Title: Mus musculus Mideas, Mitotic deacetylase associated SANT domain protein [E9Q2I4]

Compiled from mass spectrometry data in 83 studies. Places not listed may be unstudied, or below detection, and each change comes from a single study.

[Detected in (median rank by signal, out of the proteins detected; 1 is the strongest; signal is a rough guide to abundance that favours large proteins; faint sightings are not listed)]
MIN6 cells	rank 550 of 8300 (1 study)
spinal cord stem cell cultures	rank 700 of 7700 (1 study)
B cells	rank 1500 of 6000 (3 studies, 1300 to 1800)
spleen B cells	rank 1600 of 5900 (2 studies, 1600 to 1700)
Hoxb8-derived neutrophils	rank 1700 of 3900 (1 study)
activated B cells	rank 2400 of 7800 (2 studies, 2000 to 2800)
blood progenitor cells	rank 2600 of 8300 (1 study)
marginal zone B cells	rank 2000 of 4900 (1 study)
splenic marginal zone B cells	rank 2000 of 4900 (1 study)
naive CD8+ T cells	rank 2100 of 4700 (2 studies, 1900 to 2200)
CD4+ T cells	rank 3000 of 7200 (4 studies, 1800 to 5100)
glomerular endothelial cells	rank 2300 of 4000 (1 study)
bone marrow neutrophils	rank 2400 of 4200 (1 study)
KP-1 cells	rank 2200 of 3600 (1 study)
liver endothelial cells	rank 2300 of 4100 (1 study)
cytotoxic T cells	rank 3100 of 6600 (1 study)
blood basophils	rank 2300 of 3700 (1 study)
peritoneal exudate cells	rank 2700 of 4700 (1 study)
lymph node T cells	rank 3300 of 7000 (1 study)
CD8+ T cells	rank 3300 of 6900 (6 studies, 2500 to 4100)
embryonic stem cells	rank 3300 of 7000 (2 studies, 2200 to 4500)
microglia	rank 3200 of 6300 (3 studies, 3200 to 3500)
bone marrow inflammatory monocytes	rank 3400 of 6700 (1 study)
mIMCD-3 cells	rank 2900 of 4700 (1 study)
Th2 cells	rank 3700 of 7200 (2 studies, 3300 to 4100)
glomeruli	rank 4500 of 9700 (1 study)
pluripotent stem cells	rank 3900 of 7000 (1 study)
peritoneal macrophages	rank 3900 of 6800 (1 study)
Hoxb8 progenitor cells	rank 3300 of 4800 (1 study)
spinal cord neural stem cells	rank 3500 of 5400 (1 study)
mast cells	rank 3900 of 6600 (1 study)
podocytes	rank 4200 of 7400 (1 study)
liver sinusoidal endothelial cells	rank 4000 of 6500 (1 study)
blood myeloid cells	rank 3800 of 6000 (1 study)
glomerulus	rank 4300 of 7400 (2 studies, 3300 to 5200)
hepatoma cells	rank 4800 of 8600 (1 study)
embryonic fibroblasts	rank 4300 of 7100 (4 studies, 2600 to 5700)
lung	rank 4100 of 6300 (5 studies, 2500 to 5600)
IMG microglial cells	rank 4700 of 7700 (2 studies, 4500 to 4900)
NIH-3T3 cells	rank 4600 of 6800 (1 study)
BV-2 cells	rank 5000 of 8100 (1 study)
spleen	rank 5100 of 7900 (4 studies, 1700 to 5200)
kidney	rank 6400 of 11000 (1 study)
brain	rank 7400 of 11000 (1 study)

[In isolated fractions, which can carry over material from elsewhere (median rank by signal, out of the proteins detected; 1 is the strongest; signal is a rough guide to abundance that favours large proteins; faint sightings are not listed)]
pluripotent stem cells, chromatin	rank 1300 of 5600 (1 study)
embryonic stem cells, nuclear extract	rank 1100 of 3800 (1 study)
embryonic stem cells, chromatin	rank 2300 of 7900 (1 study)

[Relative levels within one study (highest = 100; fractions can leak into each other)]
microglia 100, BV-2 cells 28, cultured microglia 9

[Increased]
day 4 neutrophils vs day 0 progenitors, control cells, in neutrophils differentiated from mouse Hoxb8 cells for 4 days vs mouse Hoxb8 cell-derived progenitors, before differentiation: 2.4× (n=3)
wild-type Citrobacter rodentium infection vs uninfected, in intestinal epithelial cells isolated from the colon of mice: 1.4× (n=2)
liver-specific Uox knockout vs control, in kidney of mice with hepatocyte-specific Uox deletion and control mice: quantified only in Uox cko (n=6)

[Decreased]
LPS + IL-4 stimulation vs naive, in primary B cells from mouse lymph nodes, activated in culture: 1.6× (n=3)
activated vs naive, in primary B cells from mouse lymph nodes: 1.9× (n=3)
TLR9 ligand added vs none, in wild-type B cells stimulated with anti-IgM and anti-CD40, in splenic CD23+ B cells from mice, purified and stimulated in vitro: 1.6× (n=4)
TLR9 ligand added vs none, in Rock1 knockout B cells stimulated with anti-IgM and anti-CD40, in splenic CD23+ B cells from mice, purified and stimulated in vitro: 1.6× (n=4)
anti-IgM (40 h) vs naive, in B cells purified from lymph nodes of adult C57BL/6 mice: 2× (n=3)
anti-IgM + anti-CD40 (40 h) vs naive, in B cells purified from lymph nodes of adult C57BL/6 mice: 2.8× (n=3)
anti-IgM + anti-CD40 + IL-4 (40 h) vs naive, in B cells purified from lymph nodes of adult C57BL/6 mice: 2.1× (n=3)
anti-IgM + IL-4 (40 h) vs naive, in B cells purified from lymph nodes of adult C57BL/6 mice: 1.6× (n=3)
CD3/CD28 stimulation for 48 h vs not stimulated, Foxk1 knockout, in CD8+ T cells from wild-type mice: 2.3× (n=4)
day 3 vs day 0 of reprogramming, wild-type, in mouse embryonic fibroblasts and early iPSC colonies during reprogramming with Yamanaka factors: 1.9× (n=3)
epiblast-like cells (48 h differentiation) vs naive embryonic stem cells, both wild type, in epiblast-like cells differentiated for 48 h from mouse J1 embryonic stem cells vs naive mouse J1 embryonic stem cells cultured in 2i/LIF: 1.7× (n=3)
72 h vs 0 h, in mouse embryonic stem cell-derived gastruloids: 1.7× (n=3)
4 weeks vs 1 week of age, in kidney of C57BL/6J mice: 3.3× (n=10)
IL-4 and IL-33 vs untreated, in cultured primary mouse mast cells: 2× (n=4)
IgE, IL-4 and IL-33 vs untreated, in cultured primary mouse mast cells: 2.2× (n=4)
HDAC1 knockout vs wild type, under classical Th2 polarisation, in in vitro polarised CD4+ T cells from spleen and lymph nodes of mice: 1.6× (n=4)
HDAC1 knockout vs wild type, under pathogenic Th2 polarisation, in in vitro polarised CD4+ T cells from spleen and lymph nodes of mice: 1.4× (n=3)

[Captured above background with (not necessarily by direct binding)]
HDAC1-FLAG pull-down vs control pull-down, in anti-FLAG pull-downs from mouse embryonic fibroblasts: quantified only in HDAC1-FLAG (n=4)
CBX7 reader-BASU pull-down vs nuclear BASU alone, in streptavidin pull-downs of nuclear lysates from mouse embryonic stem cells expressing BASU-tagged constructs: 2.2× (n=4)
CBX7-TAF3 dual reader-BASU pull-down vs nuclear BASU alone, in streptavidin pull-downs of nuclear lysates from mouse embryonic stem cells expressing BASU-tagged constructs: 2× (n=4)
TAF3 reader-BASU pull-down vs nuclear BASU alone, in streptavidin pull-downs of nuclear lysates from mouse embryonic stem cells expressing BASU-tagged constructs: 2.1× (n=4)
MBD1 MBD reader-BASU pull-down vs nuclear BASU alone, in streptavidin pull-downs of nuclear lysates from mouse embryonic stem cells expressing BASU-tagged constructs: 2× (n=4)
anti-ESRRB IP vs control antibody IP, asynchronous cells, in control-antibody and anti-ESRRB chromatin immunoprecipitates from crosslinked mouse E14 embryonic stem cells: quantified only in Asyn ESRRB IP (n=3)
biotin-labelled p300 proximity pull-down vs no-biotin control, in streptavidin pull-downs from mouse embryonic stem cells expressing a p300 proximity-labelling fusion: quantified only in Plus biotin (n=6)
wild-type HDAC1-Flag pull-down vs no-rescue control pull-down, in anti-FLAG pull-downs from Hdac1/2 double-knockout mouse embryonic stem cells: quantified only in HDAC1 WT (n=4)
KLF5 antibody pull-down vs IgG control, in anti-KLF5 and control IgG immunoprecipitations from mouse E14 embryonic stem cells: quantified only in ESC KLF5 (n=3)
Biotin-pd7SK pull-down vs scrambled Biotin-scr control, in streptavidin pull-downs with biotinylated RNA oligonucleotides from lysate of mouse NSC-34 cells: 24× (n=3)
KLF5 antibody pull-down vs IgG control, in anti-KLF5 and control IgG immunoprecipitations from mouse trophoblast stem cells: quantified only in TSC KLF5 (n=3)

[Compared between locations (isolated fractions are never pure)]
lung vs liver, ZT7, in Mus musculus nuclear extract: 1.8× higher (n=3)
lung vs liver, ZT10, in Mus musculus nuclear extract: 2.3× higher (n=3)
mesangial cells vs endothelial cells, in Mus musculus: 1.8× lower (n=5)

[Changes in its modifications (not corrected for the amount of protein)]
S1083 phosphorylation (E9Q2I4): antimycin A vs untreated, both insulin-stimulated, in mouse 3T3-L1 adipocytes differentiated in culture: 2.9× higher (n=4)
S148 phosphorylation (E9Q2I4): JAK2 V617F vs wild-type JAK2, both untreated, in mouse Ba/F3 pro-B cells expressing JAK2: quantified only in WT untreated (n=4)
S34 phosphorylation (E9Q2I4): BCNU and auranofin (2 h) vs untreated, both stimulated with insulin, in 3T3-L1 adipocytes differentiated in culture from fibroblasts: 2.4× higher (n=4)
S34 phosphorylation (E9Q2I4): ruxolitinib and EPO vs EPO alone, wild-type JAK2, in mouse Ba/F3 pro-B cells expressing JAK2: 2.3× lower (n=4)
S34 phosphorylation (E9Q2I4): 450 mOsm/l medium vs 350 mOsm/l control, both at 37 °C, in quiescent primary lung fibroblasts from mice, grown to confluence in culture: 1.4× higher (n=2)
S34 phosphorylation (E9Q2I4): 32 °C vs 37 °C, both in 350 mOsm/l medium, in quiescent primary lung fibroblasts from mice, grown to confluence in culture: 2.2× lower (n=2)
S456 phosphorylation (E9Q2I4): BCNU and auranofin (2 h) vs untreated, both without insulin, in 3T3-L1 adipocytes differentiated in culture from fibroblasts: 1.8× higher (n=4)
S456 phosphorylation (E9Q2I4): insulin stimulation vs no insulin, both untreated, in 3T3-L1 adipocytes differentiated in culture from fibroblasts: 2.4× higher (n=4)
S456 phosphorylation (E9Q2I4): LY2090314 (100 nM, 20 min) vs DMSO, in mouse 3T3-L1 adipocytes differentiated in culture: 1.8× higher (n=4)
S456 phosphorylation (E9Q2I4): insulin (100 nM, 10 min) vs no insulin, in control cells, in mouse 3T3-L1 adipocytes differentiated in culture: 3.2× higher (n=6)
S456 phosphorylation (E9Q2I4): insulin (100 nM, 10 min) vs no insulin, in dexamethasone-treated cells, in mouse 3T3-L1 adipocytes differentiated in culture: 2.4× higher (n=4)
S456 phosphorylation (E9Q2I4): insulin (100 nM, 10 min) vs no insulin, in TNF-treated cells, in mouse 3T3-L1 adipocytes differentiated in culture: 2.7× higher (n=4); this study has 3 more such comparisons
S456 phosphorylation (E9Q2I4): JAK2 V617F vs wild-type JAK2, both untreated, in mouse Ba/F3 pro-B cells expressing JAK2: 1.8× lower (n=4)
S456 phosphorylation (E9Q2I4): EPO vs untreated, wild-type JAK2, in mouse Ba/F3 pro-B cells expressing JAK2: 1.9× higher (n=4)
S456 phosphorylation (E9Q2I4): ruxolitinib and EPO vs EPO alone, wild-type JAK2, in mouse Ba/F3 pro-B cells expressing JAK2: 2.1× lower (n=4)
S456 phosphorylation (E9Q2I4): MEK inhibitor vs DMSO, in mouse Ba/F3 pro-B cells expressing JAK2 V617F: 2.3× lower (n=4)
S456 phosphorylation (E9Q2I4): HBSS starvation (1 h) vs fed DMEM, in ULK1-re-expressing cells, in ULK1/ULK2 double knockout mouse embryonic fibroblasts: 3.7× lower (n=5)
S624 phosphorylation (E9Q2I4): HBSS starvation (1 h) vs fed DMEM, in ULK1-re-expressing cells, in ULK1/ULK2 double knockout mouse embryonic fibroblasts: 1.9× lower (n=5)
S628 phosphorylation (E9Q2I4): HBSS starvation (1 h) vs fed DMEM, in ULK1-re-expressing cells, in ULK1/ULK2 double knockout mouse embryonic fibroblasts: 2× lower (n=5)
S653 phosphorylation (E9Q2I4): LY2090314 (100 nM, 20 min) vs DMSO, in mouse 3T3-L1 adipocytes differentiated in culture: 2.1× higher (n=4)
S653 phosphorylation (E9Q2I4): quizartinib (1.5 h) vs untreated, in mouse Ba/F3 cells expressing FLT3-ITD with the insertion in the juxtamembrane domain: 3.4× lower (n=4)
S653 phosphorylation (E9Q2I4): etoposide (0.5 µM, 4 h) vs untreated, in mouse embryonic stem cells grown in SILAC medium: 1.7× higher (n=2)
S692 phosphorylation (E9Q2I4): dexamethasone vs untreated, both unstimulated, in mouse 3T3-L1 adipocytes differentiated in culture: 2.1× lower (n=4)
S692 phosphorylation (E9Q2I4): TNF vs untreated, both unstimulated, in mouse 3T3-L1 adipocytes differentiated in culture: 2.3× lower (n=4)
S693 phosphorylation (E9Q2I4): insulin (100 nM, 10 min) vs no insulin, in TNF-treated cells, in mouse 3T3-L1 adipocytes differentiated in culture: 3.1× higher (n=4)
S693 phosphorylation (E9Q2I4): insulin (100 nM, 10 min) vs no insulin, in MPQ-treated cells, in mouse 3T3-L1 adipocytes differentiated in culture: quantified only in MPQ insulin (n=4)
S710 phosphorylation (E9Q2I4): TNF vs untreated, both insulin-stimulated, in mouse 3T3-L1 adipocytes differentiated in culture: 3.6× lower (n=4)
S915 phosphorylation (E9Q2I4): EPO vs untreated, wild-type JAK2, in mouse Ba/F3 pro-B cells expressing JAK2: 38× higher (n=4)
S915 phosphorylation (A0A1Y7VP67): pilocarpine-induced status epilepticus vs mock treatment, both 24 h after, diazepam given to both, in hippocampus of adult male C57BL/6N mice: 1.4× higher (n=4)
S988 phosphorylation (E9Q2I4): BCNU and auranofin (2 h) vs untreated, both without insulin, in 3T3-L1 adipocytes differentiated in culture from fibroblasts: 2.4× higher (n=4)
S988 phosphorylation (E9Q2I4): BCNU and auranofin (2 h) vs untreated, both stimulated with insulin, in 3T3-L1 adipocytes differentiated in culture from fibroblasts: 2× higher (n=4)
S988 phosphorylation (E9Q2I4): insulin (100 nM, 10 min) vs no insulin, in control cells, in mouse 3T3-L1 adipocytes differentiated in culture: 2.3× higher (n=6)
S988 phosphorylation (E9Q2I4): insulin (100 nM, 10 min) vs no insulin, in MPQ-treated cells, in mouse 3T3-L1 adipocytes differentiated in culture: 2× higher (n=4)
S988 phosphorylation (E9Q2I4): chronic insulin vs untreated, both insulin-stimulated, in mouse 3T3-L1 adipocytes differentiated in culture: 2.3× lower (n=4)
S988 phosphorylation (E9Q2I4): TNF vs untreated, both insulin-stimulated, in mouse 3T3-L1 adipocytes differentiated in culture: 1.7× lower (n=4)
S988 phosphorylation (E9Q2I4): EPO vs untreated, wild-type JAK2, in mouse Ba/F3 pro-B cells expressing JAK2: quantified only in WT EPO (n=4)
S988 phosphorylation (E9Q2I4): MEK inhibitor vs DMSO, in mouse Ba/F3 pro-B cells expressing JAK2 V617F: quantified only in DMSO (n=4)
S988 phosphorylation (E9Q2I4): HBSS starvation (1 h) vs fed DMEM, in ULK1-re-expressing cells, in ULK1/ULK2 double knockout mouse embryonic fibroblasts: 1.7× lower (n=5)
T620 phosphorylation (E9Q2I4): BCNU and auranofin (2 h) vs untreated, both without insulin, in 3T3-L1 adipocytes differentiated in culture from fibroblasts: 7.1× higher (n=4)
T620 phosphorylation (E9Q2I4): BCNU and auranofin (2 h) vs untreated, both stimulated with insulin, in 3T3-L1 adipocytes differentiated in culture from fibroblasts: 3.3× higher (n=4)
T620 phosphorylation (E9Q2I4): JAK2 V617F vs wild-type JAK2, both untreated, in mouse Ba/F3 pro-B cells expressing JAK2: 3.5× lower (n=4)
T620 phosphorylation (E9Q2I4): ruxolitinib and EPO vs EPO alone, wild-type JAK2, in mouse Ba/F3 pro-B cells expressing JAK2: 2.6× lower (n=4)
T647 phosphorylation (E9Q2I4): LY2090314 (100 nM, 20 min) vs DMSO, in mouse 3T3-L1 adipocytes differentiated in culture: 1.9× higher (n=4)
T647 phosphorylation (E9Q2I4): quizartinib (1.5 h) vs untreated, in mouse Ba/F3 cells expressing FLT3-ITD with the insertion in the juxtamembrane domain: 3.4× lower (n=4)
T647 and/or S653 phosphorylation (E9Q2I4): BCNU and auranofin (2 h) vs untreated, both without insulin, in 3T3-L1 adipocytes differentiated in culture from fibroblasts: 3.1× higher (n=4)
T647 and/or S653 phosphorylation (E9Q2I4): BCNU and auranofin (2 h) vs untreated, both stimulated with insulin, in 3T3-L1 adipocytes differentiated in culture from fibroblasts: 1.5× higher (n=4)
T647 and/or S653 phosphorylation (E9Q2I4): insulin stimulation vs no insulin, both untreated, in 3T3-L1 adipocytes differentiated in culture from fibroblasts: 3.5× higher (n=4)
T647 and/or S653 phosphorylation (E9Q2I4): insulin (100 nM, 10 min) vs no insulin, in control cells, in mouse 3T3-L1 adipocytes differentiated in culture: 5.4× higher (n=6)
T647 and/or S653 phosphorylation (E9Q2I4): insulin (100 nM, 10 min) vs no insulin, in dexamethasone-treated cells, in mouse 3T3-L1 adipocytes differentiated in culture: 3.4× higher (n=4)
T647 and/or S653 phosphorylation (E9Q2I4): insulin (100 nM, 10 min) vs no insulin, in TNF-treated cells, in mouse 3T3-L1 adipocytes differentiated in culture: 3.2× higher (n=4)
T647 and/or S653 phosphorylation (E9Q2I4): insulin (100 nM, 10 min) vs no insulin, in MPQ-treated cells, in mouse 3T3-L1 adipocytes differentiated in culture: 5.8× higher (n=4); this study has 4 more such comparisons
T696 phosphorylation (E9Q2I4): insulin (100 nM, 10 min) vs no insulin, in TNF-treated cells, in mouse 3T3-L1 adipocytes differentiated in culture: 3.4× higher (n=4)
T696 phosphorylation (E9Q2I4): MEK inhibitor vs DMSO, in mouse Ba/F3 pro-B cells expressing JAK2 V617F: 7.1× lower (n=4)
T707 phosphorylation (E9Q2I4): ruxolitinib and EPO vs EPO alone, wild-type JAK2, in mouse Ba/F3 pro-B cells expressing JAK2: 1.8× lower (n=4)
T707 phosphorylation (E9Q2I4): MEK inhibitor vs DMSO, in mouse Ba/F3 pro-B cells expressing JAK2 V617F: 6.5× lower (n=4)
T707 phosphorylation (E9Q2I4): 1 h of epiblast-like cell induction vs untreated, in mouse embryonic stem cells (E14TG2a) differentiated towards epiblast-like cells: 4.4× lower (n=4)